# Stress-response A/B barrel domain-containing protein UP3 (UP3), Arabidopsis thaliana

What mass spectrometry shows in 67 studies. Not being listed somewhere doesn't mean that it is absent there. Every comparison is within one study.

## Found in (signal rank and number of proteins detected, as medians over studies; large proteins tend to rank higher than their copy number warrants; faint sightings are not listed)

leaf epidermis (Arabidopsis thaliana with Fusarium graminearum)	no. 410 of 3600 (1 study)
leaf epidermis	no. 440 of 3700 (1 study)
whole plant	no. 640 of 4600 (5 studies, 450 to 1900)
seed	no. 670 of 4600 (2 studies, 370 to 960)
shoot	no. 920 of 5200 (4 studies, 800 to 2300)
seedling	no. 820 of 3900 (20 studies, middle half 620 to 990)
leaf	no. 730 of 2600 (14 studies, middle half 600 to 970)
root	no. 1300 of 4800 (7 studies, 500 to 3000)
rosette	no. 1100 of 3100 (4 studies, 790 to 1500)
seedling (Arabidopsis thaliana with Actinacidiphila bryophytorum)	no. 1100 of 2400 (1 study)
seedling (Arabidopsis thaliana with Actinacidiphila cocklensis)	no. 1100 of 2400 (1 study)
cell suspension culture	no. 1600 of 4800 (1 study)
cultured cells	no. 1700 of 5100 (2 studies, 1500 to 2000)
mature pollen	no. 1700 of 3700 (1 study)

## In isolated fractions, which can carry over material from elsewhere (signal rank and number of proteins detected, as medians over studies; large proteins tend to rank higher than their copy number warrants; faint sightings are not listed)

chloroplasts	no. 190 of 3700 (1 study)
seed, monosomes	no. 550 of 6300 (1 study)
leaf, soluble fraction	no. 420 of 2000 (2 studies, 200 to 650)
hypocotyl, cytosol	no. 570 of 2900 (1 study)
cotyledon, soluble fraction	no. 470 of 1800 (1 study)
cell suspension culture, soluble fraction	no. 900 of 6000 (1 study)
seed, polysomes	no. 1100 of 5300 (1 study)

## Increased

cold (5 °C, 7 days) in the dark vs 20 °C at standard light, both with dexamethasone — leaves of hydroponically grown Arabidopsis thaliana plants carrying dexamethasone-inducible Agrobacterium ipt (DEX:IPT) — 1.8-fold
72 h vs 48 h after imbibition — seeds of Arabidopsis thaliana Col-0 — 1.7-fold (n=3)
150 mM NaCl for 2 days vs untreated, in Col-0 — seedlings of Arabidopsis thaliana Col-0 — 1.7-fold (n=3)
carbon starvation vs control with carbon, in atg8 nine-gene mutant — Arabidopsis thaliana plants — 1.5-fold (n=4)

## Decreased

phosphate vs phosphate-starved — Arabidopsis thaliana suspension cell cultures — 1.6-fold (n=4)
cold acclimation vs non-acclimated — apoplastic cell wall-associated proteins extracted with CaCl2 from rosettes of Arabidopsis thaliana accession Col-0 — 22-fold (n=4)
chs5 mutant vs Col-0 wild type, both mock-inoculated — axenic Arabidopsis thaliana seedlings grown in vitro for 24 days — 1.6-fold (n=3)

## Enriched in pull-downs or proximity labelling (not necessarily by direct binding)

mtIF3-HA pull-down vs wild-type control pull-down — anti-HA pull-downs from mitochondria purified from Arabidopsis thaliana — quantified only in mtIF3-HA (n=2)
CASP1-TurboID vs cytosolic TurboID — streptavidin pull-downs from roots of Arabidopsis thaliana seedlings fed biotin — quantified only in CASP1-TurboID (n=3)
CASP1-TurboID vs plasma membrane TurboID (SYP122) — streptavidin pull-downs from roots of Arabidopsis thaliana seedlings fed biotin — quantified only in CASP1-TurboID (n=3)
MTF BirA mitochondrial pull-down vs wild-type control pull-down — streptavidin pull-downs of mitochondria from Arabidopsis thaliana root cell cultures — 2.3-fold (n=3)
mRACE pull-down of MTF-labelled mitochondria vs wild-type negative control, root cultures — mRACE affinity purifications from Arabidopsis thaliana root cultures — 2.7-fold (n=3)